HMGB9 High mobility group B protein 9 in Arabidopsis thaliana

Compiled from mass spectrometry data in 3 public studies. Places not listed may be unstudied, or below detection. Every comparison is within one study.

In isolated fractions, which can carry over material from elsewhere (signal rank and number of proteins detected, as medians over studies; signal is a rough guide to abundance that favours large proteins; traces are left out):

  leaf nuclei, nuclear extract: #380 of 1600 (1 study)

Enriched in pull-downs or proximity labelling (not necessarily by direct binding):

  anti-GFP pull-downs from nuclei-enriched extracts of leaves of transgenic Arabidopsis thaliana plants | TRB1-GFP pull-down vs EDS1-GFP background control | 3.1-fold (n=3)
  anti-GFP pull-downs from nuclei-enriched extracts of leaves of transgenic Arabidopsis thaliana plants | TRB3-GFP pull-down vs EDS1-GFP background control | 3.6-fold (n=3)
  biotin-labelled streptavidin pull-downs from transgenic Arabidopsis thaliana seedlings expressing nuclear TurboID-YFP | histone H2B-TurboID pull-down vs nuclear TurboID-YFP control | 3.6-fold (n=3)